GEMIN4 Gem nuclear organelle associated protein 4, Chlorocebus sabaeus [A0A0D9RP55]

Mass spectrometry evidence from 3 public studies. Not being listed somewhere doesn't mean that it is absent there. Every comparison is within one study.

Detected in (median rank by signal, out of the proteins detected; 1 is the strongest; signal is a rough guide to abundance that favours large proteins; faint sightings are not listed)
- Vero E6 cells (Chlorocebus sabaeus with Severe acute respiratory syndrome coronavirus 2): #2400 of 4300 (2 studies, 1400 to 3500)
- COS-7 cells: #3300 of 7900 (1 study)
- Vero E6 cells: #3700 of 6100 (1 study)